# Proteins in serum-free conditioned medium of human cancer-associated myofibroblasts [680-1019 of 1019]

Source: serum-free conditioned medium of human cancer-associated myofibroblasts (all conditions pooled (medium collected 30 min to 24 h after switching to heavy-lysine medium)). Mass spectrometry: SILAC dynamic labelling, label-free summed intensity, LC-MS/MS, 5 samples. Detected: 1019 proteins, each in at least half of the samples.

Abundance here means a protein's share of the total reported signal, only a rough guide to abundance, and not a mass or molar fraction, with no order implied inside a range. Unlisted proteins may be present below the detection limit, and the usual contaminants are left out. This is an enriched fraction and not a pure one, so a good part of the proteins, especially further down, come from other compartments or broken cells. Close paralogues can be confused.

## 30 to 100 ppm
ABCE1 [P61221]: usual location: cytoplasm and mitochondrion; ACAT1 [P24752]: usual location: mitochondrion; ADD1 [P35611]: usual location: cytoplasm and cytoskeleton; ADD3 [Q9UEY8]: usual location: cytoplasm and cytoskeleton; ADRM1 [Q16186]: usual location: cytoplasm and nucleus; AGFG1 [P52594]: usual location: nucleus and cytoplasmic vesicle; AHSA1 [O95433]: usual location: cytoplasm and cytosol; AP1B1 [Q10567]: usual location: Golgi and cytoplasmic vesicle; APMAP [Q9HDC9]: usual location: membrane; ATL3 [Q6DD88]: usual location: endoplasmic reticulum; ATP5F1B [P06576]: usual location: mitochondrion; ATP5PF [P18859]: usual location: mitochondrion; ATP6V1C1 [P21283]: usual location: cytoplasmic vesicle and secretory vesicle; BCAP31 [P51572]: usual location: endoplasmic reticulum; BOLA2 [Q9H3K6]: usual location: cytoplasm and nucleus; C11orf68 [Q9H3H3]; CALR [P27797]: usual location: endoplasmic reticulum and cytoplasm; CAND1 [Q86VP6]: usual location: cytoplasm and nucleus; CHID1 [Q9BWS9]: usual location: secreted and lysosome; CLINT1 [Q14677]: usual location: cytoplasm and perinuclear region; CNDP2 [Q96KP4]: usual location: cytoplasm; COL2A1 [P02458]: usual location: secreted and extracellular space; COL4A2 [P08572]: usual location: secreted and extracellular space; COMMD6 [Q7Z4G1]: usual location: nucleus and cytoplasm; COPS3 [Q9UNS2]: usual location: cytoplasm and nucleus; COPZ1 [P61923]: usual location: cytoplasm and Golgi; CPNE1 [Q99829]: usual location: nucleus and cytoplasm; CRKL [P46109]; CYCS [P99999]: usual location: mitochondrion.
DAG1 [Q14118]: usual location: secreted and extracellular space; DCTN2 [Q13561]: usual location: cytoplasm and cytoskeleton; DDX17 [Q92841]: usual location: nucleus and nucleolus; DHX15 [O43143]: usual location: nucleus and nucleolus; DHX16 [O60231]: usual location: nucleus and nucleoplasm; DLD [P09622]: usual location: mitochondrion and nucleus; DNAJA1 [P31689]: usual location: membrane and cytoplasm; DNAJA2 [O60884]: usual location: membrane; DNAJB11 [Q9UBS4]: usual location: endoplasmic reticulum; DNAJB4 [Q9UDY4]: usual location: cytoplasm and cell membrane; DSP [P15924]: usual location: cell junction and desmosome; EHD2 [Q9NZN4]: usual location: cell membrane and membrane; EIF1AX [P47813]: usual location: cytoplasm; EIF2A [Q9BY44]; EIF2S1 [P05198]: usual location: cytoplasm and stress granule; EIF3B [P55884]: usual location: cytoplasm and stress granule; EIF3F [O00303]: usual location: cytoplasm; EIF3G [O75821]: usual location: cytoplasm and nucleus; EIF3J [O75822]: usual location: cytoplasm; EIF4A2 [Q14240]; EIF4E [P06730]: usual location: cytoplasm and p-body; EIF5 [P55010]: usual location: cytoplasm; EIF5B [O60841]: usual location: cytoplasm; EIF6 [P56537]: usual location: cytoplasm and nucleus; EML4 [Q9HC35]: usual location: cytoplasm and cytoskeleton; ERC1 [Q8IUD2]: usual location: cytoplasm and cytoskeleton; ERLIN2 [O94905]: usual location: endoplasmic reticulum; ERP44 [Q9BS26]: usual location: endoplasmic reticulum; ESYT1 [Q9BSJ8]: usual location: endoplasmic reticulum and cell membrane.
FHOD1 [Q9Y613]: usual location: cytoplasm and cytoskeleton; FKBP4 [Q02790]: usual location: cytoplasm and cytosol; FKBP7 [Q9Y680]: usual location: endoplasmic reticulum; FLII [Q13045]: usual location: nucleus and cytoplasm; GALNT2 [Q10471]: usual location: Golgi and secreted; GBP1 [P32455]: usual location: cytoplasmic vesicle membrane and Golgi; GDI1 [P31150]: usual location: cytoplasm and Golgi; GIPC1 [O14908]: usual location: cytoplasm and membrane; GLRX [P35754]: usual location: cytoplasm; GMFB/GMFG [P60983]; HK1 [P19367]: usual location: mitochondrion and cytoplasm; HMGN2 [P05204]: usual location: nucleus and cytoplasm; HNRNPC/HNRNPCL4/HNRNPCL1/… [P07910]: usual location: nucleus; HSD17B10 [Q99714]: usual location: mitochondrion; ISG15 [P05161]: usual location: cytoplasm and secreted; ITGB1 [P05556]: usual location: cell membrane and cell projection; JPT1 [Q9UK76]: usual location: nucleus and cytoplasm; KANK2 [Q63ZY3]: usual location: cytoplasm and mitochondrion; KHSRP [Q92945]: usual location: nucleus and cytoplasm; LRPAP1 [P30533]: usual location: rough endoplasmic reticulum lumen and endoplasmic reticulum; MANF [P55145]: usual location: secreted and endoplasmic reticulum; MAP2K3/MAP2K6 [P46734]; MAPK3 [P27361]: usual location: cytoplasm and nucleus; MARS1 [P56192]: usual location: cytoplasm and cytosol; MBNL1/MBNL2/MBNL3 [Q9NR56]: usual location: nucleus and cytoplasm; MRC2 [Q9UBG0]: usual location: membrane; MTAP [Q13126]: usual location: cytoplasm and nucleus; MYOF [Q9NZM1]: usual location: cell membrane and nucleus; NAA50 [Q9GZZ1]: usual location: cytoplasm and nucleus.
NBL1 [P41271]: usual location: secreted; NDRG1 [Q92597]: usual location: cytoplasm and cytosol; NENF [Q9UMX5]: usual location: secreted and extracellular space; OAF [Q86UD1]; OLFML3 [Q9NRN5]: usual location: secreted; P3H1 [Q32P28]: usual location: endoplasmic reticulum and secreted; PAPSS2 [O95340]; PCMT1 [P22061]: usual location: cytoplasm and cytosol; PDCD5 [O14737]; PDE5A [O76074]; PFDN1 [O60925]; PFDN6 [O15212]; PFKM [P08237]: usual location: cytoplasm; PGM1 [P36871]: usual location: cytoplasm; PGM3 [O95394]; PHB1 [P35232]: usual location: mitochondrion and nucleus; PHPT1 [Q9NRX4]: usual location: cytoplasm; PIP4K2B/PIP4K2A [P78356]: usual location: endoplasmic reticulum and cell membrane; PMM2 [O15305]: usual location: cytoplasm; PPCS [Q9HAB8]; PPP1R18 [Q6NYC8]: usual location: cytoplasm and cytoskeleton; PPP2CB [P62714]: usual location: cytoplasm and nucleus; PSMB1 [P20618]: usual location: cytoplasm and nucleus; PSMB2 [P49721]: usual location: cytoplasm and nucleus; PSMB4 [P28070]: usual location: cytoplasm and nucleus; PSMB7 [Q99436]: usual location: cytoplasm and nucleus; PSMD12 [O00232]; PSMD13 [Q9UNM6]; PSMD14 [O00487].
PSMD3 [O43242]; PTMS [P20962]; PTPN1 [P18031]: usual location: endoplasmic reticulum; PUF60 [Q9UHX1]: usual location: nucleus; PYM1 [Q9BRP8]: usual location: cytoplasm and nucleus; RAB14 [P61106]: usual location: recycling endosome and early endosome membrane; RAB5C [P51148]: usual location: cell membrane and early endosome membrane; RALA [P11233]: usual location: cell membrane and cleavage furrow; RANGAP1 [P46060]: usual location: cytoplasm and nucleus; RBMS1/RBMS3 [P29558]: usual location: nucleus; RCN1 [Q15293]: usual location: endoplasmic reticulum; RND3 [P61587]: usual location: Golgi; RPL14 [P50914]: usual location: cytoplasm; RPL22 [P35268]: usual location: cytoplasm; RPL30 [P62888]: usual location: cytoplasm; RPL36 [Q9Y3U8]: usual location: cytoplasm and cytosol; RPL37A [P61513]: usual location: cytoplasm; RPS15 [P62841]: usual location: cytoplasm; RPS18 [P62269]: usual location: cytoplasm; SEC24A [O95486]: usual location: cytoplasmic vesicle and copii-coated vesicle membrane; SEPHS1 [P49903]: usual location: cell membrane and nucleus; SNRPD1 [P62314]: usual location: cytoplasm and cytosol; SNRPD2 [P62316]: usual location: cytoplasm and cytosol; SNRPD3 [P62318]: usual location: cytoplasm and cytosol; SNRPN/SNRPB [P63162]: usual location: nucleus; SRSF1 [Q07955]: usual location: cytoplasm and nucleus; SSR4 [P51571]: usual location: endoplasmic reticulum; STAM [Q92783]: usual location: cytoplasm and early endosome membrane; STAT3 [P40763]: usual location: cytoplasm and nucleus.
STUB1 [Q9UNE7]: usual location: cytoplasm and nucleus; STX7 [O15400]: usual location: early endosome membrane; SYNC [Q9H7C4]: usual location: cytoplasm and perinuclear region; TALDO1 [P37837]: usual location: nucleus and cytoplasm; TCEAL3/TCEAL5/TCEAL6 [Q969E4]: usual location: nucleus; TES [Q9UGI8]: usual location: cytoplasm and cell junction; TFG [Q92734]: usual location: endoplasmic reticulum; TJP1 [Q07157]: usual location: cell membrane and cell junction; TMED10 [P49755]: usual location: endoplasmic reticulum and Golgi; TOM1 [O60784]: usual location: cytoplasm and endosome membrane; TRIM28 [Q13263]: usual location: nucleus; TUBA4A [P68366]: usual location: cytoplasm and cytoskeleton; UAP1 [Q16222]: usual location: cytoplasm and cytosol; UPP1 [Q16831]; YAP1 [P46937]: usual location: cytoplasm and nucleus.

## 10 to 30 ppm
ABI1 [Q8IZP0]: usual location: cytoplasm and nucleus; ACOT1/ACOT2 [Q86TX2]: usual location: cytoplasm and cytosol; ADISSP [Q9GZN8]: usual location: secreted; ADSL [P30566]; AHCYL1 [O43865]: usual location: endoplasmic reticulum and cytoplasm; AIDA [Q96BJ3]; AKAP12 [Q02952]: usual location: cytoplasm and cell cortex; ALDH18A1 [P54886]: usual location: mitochondrion; AP3B1 [O00203]: usual location: cytoplasmic vesicle and clathrin-coated vesicle membrane; AP3D1 [O14617]: usual location: cytoplasm and Golgi; API5 [Q9BZZ5]: usual location: nucleus and cytoplasm; ARF5/ARF4/ARF1/… [P84085]: usual location: Golgi and cytoplasm; ARPP19 [P56211]: usual location: cytoplasm; ASAH1 [Q13510]: usual location: lysosome and secreted; ATP6V1G1 [O75348]: usual location: apical cell membrane; ATXN2L [Q8WWM7]: usual location: membrane and cytoplasm; BANF1 [O75531]: usual location: nucleus and chromosome; BIN1 [O00499]: usual location: nucleus and cytoplasm; BLVRA [P53004]: usual location: cytoplasm and cytosol; BSG [P35613]: usual location: melanosome and cell membrane; BZW1 [Q7L1Q6]; C1orf198 [Q9H425]: usual location: cytoplasm; CBX5 [P45973]: usual location: nucleus and chromosome; CD109 [Q6YHK3]: usual location: cell membrane; CHMP5 [Q9NZZ3]: usual location: cytoplasm and cytosol; CLIP1 [P30622]: usual location: cytoplasm and cytoskeleton.
COLGALT1 [Q8NBJ5]: usual location: endoplasmic reticulum; COX5B [P10606]: usual location: mitochondrion; CTNNB1 [P35222]: usual location: cytoplasm and nucleus; CYB5R3 [P00387]: usual location: endoplasmic reticulum and mitochondrion; DAZAP1 [Q96EP5]: usual location: cytoplasm and nucleus; DLG1 [Q12959]: usual location: cell membrane and basolateral cell membrane; DNAJB1 [P25685]: usual location: cytoplasm and nucleus; DNAJC8 [O75937]: usual location: nucleus; DPP4 [P27487]: usual location: secreted and cell membrane; DRG2 [P55039]: usual location: nucleus and cytoplasm; ECHS1 [P30084]: usual location: mitochondrion; EPS15L1 [Q9UBC2]: usual location: cell membrane and nucleus; FAM114A1 [Q8IWE2]: usual location: cytoplasm; FXR1 [P51114]: usual location: cytoplasm and cytoplasmic ribonucleoprotein granule; GBA1 [P04062]: usual location: lysosome; GNG12 [Q9UBI6]: usual location: cell membrane; GOPC [Q9HD26]: usual location: cytoplasm and Golgi; GOT2 [P00505]: usual location: mitochondrion and cell membrane; GPC1 [P35052]: usual location: cell membrane and endosome; HMGA2 [P52926]: usual location: nucleus; HNRNPR [O43390]: usual location: nucleus and microsome; IDH1 [O75874]: usual location: cytoplasm and cytosol; IGBP1 [P78318]: usual location: cytoplasm; INF2 [Q27J81]: usual location: cytoplasm and perinuclear region; IST1 [P53990]: usual location: cytoplasmic vesicle and cytoplasm; KHDRBS1/KHDRBS2 [Q07666]: usual location: nucleus and cytoplasm.
KPNB1 [Q14974]: usual location: cytoplasm and nucleus; LIN7C/LIN7A [Q9NUP9]: usual location: cell membrane and basolateral cell membrane; LMCD1 [Q9NZU5]: usual location: cytoplasm and nucleus; LRP1 [Q07954]: usual location: cell membrane and membrane; LRPPRC [P42704]: usual location: mitochondrion and nucleus; LSM4 [Q9Y4Z0]: usual location: nucleus; MACF1 [Q9UPN3]: usual location: cytoplasm and cytoskeleton; MAP1S [Q66K74]: usual location: nucleus and cytoplasm; MAPRE2 [Q15555]: usual location: cytoplasm and cytoskeleton; MARCKSL1 [P49006]: usual location: cytoplasm and cytoskeleton; MINPP1 [Q9UNW1]: usual location: endoplasmic reticulum and secreted; MPRIP [Q6WCQ1]: usual location: cytoplasm and cytoskeleton; MYO18A [Q92614]: usual location: Golgi and cytoplasm; NCKAP1 [Q9Y2A7]: usual location: cell membrane and cell projection; NPLOC4 [Q8TAT6]: usual location: cytoplasm and cytosol; NT5C2 [P49902]: usual location: cytoplasm and cytosol; NUFIP2 [Q7Z417]: usual location: nucleus and cytoplasm; NXN [Q6DKJ4]: usual location: cytoplasm and cytosol; OSBP [P22059]: usual location: cytoplasm and cytosol; OXCT1/OXCT2 [P55809]: usual location: mitochondrion; OXSR1 [O95747]: usual location: cytoplasm; PGRMC2 [O15173]: usual location: membrane and nucleus; PITHD1 [Q9GZP4]: usual location: cytoplasm; PITPNA [Q00169]: usual location: cytoplasm and nucleus; PNPO [Q9NVS9]; PREP [P48147]: usual location: cytoplasm.
PRKAA1 [Q13131]: usual location: cytoplasm and nucleus; PRKDC [P78527]: usual location: nucleus and nucleolus; PSMA4 [P25789]: usual location: cytoplasm and nucleus; PSMB3 [P49720]: usual location: cytoplasm and nucleus; PSME3 [P61289]: usual location: nucleus and cytoplasm; PSPC1 [Q8WXF1]: usual location: nucleus and nucleolus; PURA [Q00577]: usual location: nucleus; RAB1A [P62820]: usual location: Golgi and endoplasmic reticulum; RPS9 [P46781]: usual location: cytoplasm and nucleus; RRAGC/RRAGD [Q9HB90]: usual location: cytoplasm and nucleus; RRAS/RRAS2 [P10301]: usual location: cell membrane; RTCA [O00442]: usual location: nucleus and nucleoplasm; SAE1 [Q9UBE0]: usual location: nucleus; SCFD1 [Q8WVM8]: usual location: cytoplasm and endoplasmic reticulum; SDHA [P31040]: usual location: mitochondrion; SEC24C [P53992]: usual location: cytoplasmic vesicle and copii-coated vesicle membrane; SELENOF [O60613]: usual location: endoplasmic reticulum; SF1 [Q15637]: usual location: nucleus; SH3KBP1 [Q96B97]: usual location: cytoplasm and cytoskeleton; SH3PXD2B [A1X283]: usual location: cytoplasm and cell projection; SHC1 [P29353]: usual location: cytoplasm and cell junction; SNX12 [Q9UMY4]: usual location: membrane; SRPX2 [O60687]: usual location: secreted and cytoplasm; SRRT [Q9BXP5]: usual location: nucleus and nucleoplasm; SRSF3 [P84103]: usual location: nucleus and cytoplasm; SRSF9 [Q13242]: usual location: nucleus.
SSBP1 [Q04837]: usual location: mitochondrion; SSRP1 [Q08945]: usual location: nucleus and nucleolus; STXBP1 [P61764]: usual location: cytoplasm and cytosol; SUCLG1 [P53597]: usual location: mitochondrion; SUCLG2 [Q96I99]: usual location: mitochondrion; SVEP1 [Q4LDE5]: usual location: secreted and nucleus; SWAP70 [Q9UH65]: usual location: cytoplasm and cell membrane; SYNPO2 [Q9UMS6]: usual location: nucleus and cytoplasm; TBCB [Q99426]: usual location: cytoplasm and cytoskeleton; TGOLN2 [O43493]: usual location: cell membrane and Golgi; TIAL1 [Q01085]: usual location: nucleus and cytoplasm; TIMP3 [P35625]: usual location: secreted and extracellular space; TMOD3 [Q9NYL9]: usual location: cytoplasm and cytoskeleton; TNS1 [Q9HBL0]: usual location: cell surface and cell junction; TRIM25 [Q14258]: usual location: cytoplasm and stress granule; TUFM [P49411]: usual location: mitochondrion; U2AF2 [P26368]: usual location: nucleus; UACA [Q9BZF9]: usual location: nucleus and cytoplasm; UBA2 [Q9UBT2]: usual location: cytoplasm and nucleus; UBE2I [P63279]: usual location: nucleus and cytoplasm; UBFD1 [O14562]; UFD1 [Q92890]: usual location: nucleus and cytoplasm; UNC45A [Q9H3U1]: usual location: cytoplasm and perinuclear region; UPF1 [Q92900]: usual location: cytoplasm and p-body; VTA1 [Q9NP79]: usual location: cytoplasm and endosome membrane; WDFY1 [Q8IWB7]: usual location: early endosome.
XPNPEP1 [Q9NQW7]: usual location: cytoplasm and cytosol; YKT6 [O15498]: usual location: cytoplasm and cytosol; YTHDF3/YTHDF1 [Q7Z739]: usual location: cytoplasm and cytosol; YWHAG [P61981]: usual location: cytoplasm and cytosol.

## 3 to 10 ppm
ACAP2 [Q15057]: usual location: cell membrane and endosome membrane; ACO2 [Q99798]: usual location: mitochondrion; ADIRF [Q15847]: usual location: nucleus; AK2 [P54819]: usual location: mitochondrion; ATP6V0A1 [Q93050]: usual location: cytoplasmic vesicle and clathrin-coated vesicle membrane; C1QBP [Q07021]: usual location: mitochondrion and nucleus; CAPNS1 [P04632]: usual location: cytoplasm and cell membrane; CCDC22 [O60826]: usual location: endosome and cytoplasm; CFDP1 [Q9UEE9]: usual location: chromosome and centromere; CP [P00450]: usual location: secreted; CS [O75390]: usual location: mitochondrion; EML1 [O00423]: usual location: cytoplasm and perinuclear region; GNB2 [P62879]: usual location: cytoplasm and perinuclear region.
GOLGA4 [Q13439]: usual location: cytoplasm and Golgi; GSTK1 [Q9Y2Q3]: usual location: peroxisome; HBS1L [Q9Y450]: usual location: cytoplasm; HNRNPM [P52272]: usual location: nucleus and nucleolus; IGF2BP3 [O00425]: usual location: nucleus and cytoplasm; MAP7D1 [Q3KQU3]: usual location: cytoplasm and cytoskeleton; NAA15 [Q9BXJ9]: usual location: cytoplasm and nucleus; NAP1L4 [Q99733]: usual location: nucleus and cytoplasm; NDUFV2 [P19404]: usual location: mitochondrion; PLCD1 [P51178]; POLR2C [P19387]: usual location: nucleus; PPFIBP1 [Q86W92]: usual location: cytoplasm and cell cortex; PPP2R5D [Q14738]: usual location: cytoplasm and nucleus.
RAD50 [Q92878]: usual location: nucleus and chromosome; RHOC [P08134]: usual location: cell membrane and cleavage furrow; RTF2 [Q9BY42]: usual location: chromosome; SF3B1 [O75533]: usual location: nucleus; SNAP29 [O95721]: usual location: cytoplasm and Golgi; STRN [O43815]: usual location: cytoplasm and membrane; TBCE [Q15813]: usual location: cytoplasm and cytoskeleton; TGFB1I1 [O43294]: usual location: cell junction and focal adhesion; TRIP10 [Q15642]: usual location: cytoplasm and cytoskeleton; TXLNA [P40222]; UTRN [P46939]: usual location: postsynaptic cell membrane and cytoplasm; WASHC2A [Q641Q2]: usual location: early endosome membrane and cell membrane; XPO1 [O14980]: usual location: cytoplasm and nucleus.
ZC3H15 [Q8WU90]: usual location: cytoplasm and nucleus.

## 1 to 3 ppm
CTNND1 [O60716]: usual location: cell junction and adherens junction; EFTUD2 [Q15029]: usual location: nucleus; P3H3 [Q8IVL6]: usual location: endoplasmic reticulum; PIR [O00625]: usual location: nucleus and cytoplasm; TIGAR [Q9NQ88]: usual location: cytoplasm and nucleus; WASHC4 [Q2M389]: usual location: early endosome.